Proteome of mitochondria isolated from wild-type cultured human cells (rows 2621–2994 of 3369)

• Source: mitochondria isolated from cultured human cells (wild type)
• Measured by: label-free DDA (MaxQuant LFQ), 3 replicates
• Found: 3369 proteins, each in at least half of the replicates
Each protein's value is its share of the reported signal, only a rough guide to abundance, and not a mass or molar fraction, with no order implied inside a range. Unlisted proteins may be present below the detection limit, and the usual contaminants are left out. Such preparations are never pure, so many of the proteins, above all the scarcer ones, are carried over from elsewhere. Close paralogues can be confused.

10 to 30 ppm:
• AAK1
• AAMP
• AAR2
• AASDHPPT
• ABCC10
• ABLIM1
• ACBD3
• ACTL6A
• ADAM15
• AGFG1
• AGPAT2
• AHCYL2
• AIP
• ALDOC
• ANAPC7
• ANXA1
• ANXA7
• APOL2
• APRT
• ARF4
• ARHGAP1
• ARRB2
• ATXN2
• AURKB
• BACC1
• BAG6
• BAZ1B
• BCAM
• BCCIP
• BRK1
• BROX
• BUD31
• C6orf47
• CANT1
• CAPNS1
• CARMIL1
• CC2D1A
• CDC42BPB
• CERS1
• CETN2
• CHMP1A
• CHORDC1
• CIAO2B
• CIRBP
• CKS2
• CLCN3
• CLINT1
• CLU
• CNDP2
• CNNM4
• CNOT3
• COA5
• COMMD4
• COPB2
• COPS2
• COPS3
• COPS4
• COX18
• CRK
• CRKL
• CSNK1A1
• CSNK2A2
• CSTF1
• CTPS2
• CUX1
• DAB2
• DCBLD2
• DCTN4
• DDAH2
• DDX18
• DDX39A
• DDX46
• DERL1
• DGLUCY
• DHRS13
• DHX15
• DHX29
• DHX36
• DIAPH1
• DNAJB14
• DNAJC1
• DNAJC13
• DNMT1
• DNPEP
• DOCK1
• DOCK9
• DTNB
• DUS2
• ECD
• EEPD1
• EFNA5
• EFNB3
• EIF2B3
• EIF4A2
• EIF4G3
• ENY2
• EPPK1
• EWSR1
• EXOSC2
• FAM210B
• FAM98A
• FHOD1
• FIBP
• FLII
• FN1
• FNBP1L
• FUBP1
• FYCO1
• FZD2/FZD7
• GAPVD1
• GATM
• GBF1
• GIGYF2
• GLOD4
• GLYR1
• GPS1
• GRWD1
• GTF2F1
• GTF3C5
• GTPBP1
• HAT1
• HAUS5
• HAUS6
• HMGCR
• HMOX1
• HNRNPH3
• HPS6
• HSPH1
• HYCC1
• IAH1
• IPO7
• IPO9
• ITCH
• ITFG1
• ITGA3
• ITGA4
• ITM2B
• ITPRID2
• ITSN2
• KCTD12
• KIF1A
• KIF20A
• KIF2A
• KLC1
• KLC2
• KLC4
• KNSTRN
• KPNA3
• LASP1
• LETMD1
• LIG3
• LRP1
• LTA4H
• MAN1A2
• MAN2B2
• MAP1S
• MAP2K1
• MARK3
• MARVELD2
• MAT2A
• MBNL1
• MCRIP1
• MELTF
• METAP1D
• MLST8
• MMAA
• MOCS1
• MOV10
• MPI
• MRTO4
• MSRB2
• MTAP
• MTFMT
• MTMR1
• MYEF2
• MYO1E
• NAA10
• NAA15
• NAA50
• NBAS
• NCAPG
• NEDD8
• NEMF
• NEMP1
• NEURL4
• NF1
• NIBAN2
• NID1
• NOB1
• NOP56
• NOP58
• NOSIP
• NOTCH2
• NSUN3
• NUDT8
• NUP37
• NUTF2
• ODF2
• P4HTM
• PANX1
• PAPSS1
• PARD3
• PDAP1
• PDCD10
• PDCD4
• PDLIM5
• PELO
• PEPD
• PEX10
• PFAS
• PFDN6
• PHF6
• PIK3C2A
• PKP3
• PLA2G15
• PLCD3
• PLEKHF1
• PLK1
• PLXNA2
• PM20D2
• PMVK
• PNP
• POLR2L
• PPIC
• PPIH
• PPIL1
• PPME1
• PPP2R2A
• PPP6C
• PRC1
• PRKAA1
• PRKAR2B
• PRKCA
• PRKCD
• PRPF40A
• PRPSAP2
• PSAT1
• PSIP1
• PSMB5
• PSMD1
• PSMD12
• PSMD13
• PSMD7
• PSMF1
• PTPRA
• PUM1
• RAB32
• RAB3GAP1
• RAB3GAP2
• RAP1A
• RAVER1
• RBM25
• RBM4
• REPS1
• RFC3
• RFK
• RGS19
• RING1
• RNF20
• RNGTT
• RNH1
• RNMT
• RO60
• RPA1
• RPAP3
• RPTOR
• RSL1D1
• RSPRY1
• RTCA
• SAE1
• SAFB
• SCD5
• SEC23IP
• SEC24B
• SEC61A2
• SF3A1
• SF3B6
• SGTA
• SH3GL1
• SIAE
• SIL1
• SIPA1L2
• SLC1A4
• SLC25A29
• SLC25A46
• SLC35E1
• SLFN11
• SMARCA5
• SMARCC2
• SMARCD2
• SMPD1
• SNAP47
• SNRNP70
• SNRPB2
• SNX1
• SPATA20
• SPPL2A
• SPRYD7
• SRI
• SRM
• SRSF11
• STAT3
• STRBP
• STRN3
• STRN4
• STX10
• STX16
• SUGT1
• SUPT16H
• SURF6
• SV2A
• SVIL
• TALDO1
• TAOK3
• TAP2
• TATDN1
• TBC1D24
• TBCB
• TBCE
• TCEA1
• TFCP2
• THOP1
• TIPRL
• TLE3
• TMED1
• TMEM209
• TMOD1
• TOM1
• TOP2B
• TOP3A
• TPD52
• TRAPPC3
• TRIM26
• TRIO
• TRIP12
• TRMT1
• TRMT11
• TRMT1L
• TSN
• TSNAX
• TSTD1
• TTC17
• TUBGCP2
• TWF1
• TXNL1
• TXNRD1
• UBA2
• UBAC2
• UBAP2L
• UBE2L3
• UBR4
• UBTD1/UBTD2
• UBTF
• UHRF1
• ULK3
• USP14
• VAC14
• VANGL2
• VPS25
• VPS28
• VPS33B
• VPS51
• VPS52
• VTA1
• WARS1
• WDR11
• WDR77
• WDR82
• XRCC1
• XRN2
• YIPF4
• YTHDF2
• ZC3H7B
• ZDHHC18